# Dapk3 – Death-associated protein kinase 3, Rattus norvegicus [O88764]

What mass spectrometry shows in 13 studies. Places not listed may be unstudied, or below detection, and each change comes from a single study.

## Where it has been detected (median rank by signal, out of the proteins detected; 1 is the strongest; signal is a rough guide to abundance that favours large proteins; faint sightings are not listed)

cardiomyocytes [rank 2300 of 5500 (1 study)]
frontal cortex [rank 3000 of 6700 (1 study)]
glomerulus [rank 3000 of 6200 (1 study)]
NR8383 cells [rank 3000 of 6000 (1 study)]
lateral septum [rank 2500 of 3800 (1 study)]
spinal cord [rank 3500 of 5500 (2 studies, 3100 to 3800)]
primitive heart tube [rank 4200 of 7100 (1 study)]
bone marrow mesenchymal stromal cells [rank 4300 of 7300 (1 study)]
heart primordium [rank 4300 of 7200 (1 study)]
heart [rank 4200 of 6700 (1 study)]
kidney tubules [rank 4100 of 5900 (1 study)]
INS-1E cells [rank 5900 of 10000 (1 study)]

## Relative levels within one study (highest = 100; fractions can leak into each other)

fractions of INS-1E cells: nucleus 100, membranes 67, whole 34, cytoplasm 32

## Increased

neonatal rat ventricular myocytes in culture; Tbx18 transduction vs GFP transduction: 1.5x (n=5)

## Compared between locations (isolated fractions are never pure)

Rattus norvegicus INS-1E cells; membrane fraction vs total lysate: 1.6x higher (n=3)
Rattus norvegicus INS-1E cells; nucleus vs total lysate: 2.7x higher (n=3)
Rattus norvegicus; tubules vs glomeruli, after ex vivo perifusion: 5x lower (n=3)

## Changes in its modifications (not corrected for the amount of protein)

S313 phosphorylation (O88764): differentiated rat L6 myotubes; aripiprazole vs untreated: 1.5x higher (n=4)
S313 phosphorylation (O88764): differentiated rat L6 myotubes; thapsigargin vs untreated: 4.5x higher (n=4)
S313 phosphorylation (O88764): differentiated rat L6 myotubes; hyperosmotic stress vs untreated: 1.9x higher (n=3)
S316 phosphorylation (O88764): differentiated rat L6 myotubes; thapsigargin vs untreated: 10x higher (n=4)
S316 phosphorylation (O88764): differentiated rat L6 myotubes; hyperosmotic stress vs untreated: 1.9x higher (n=3)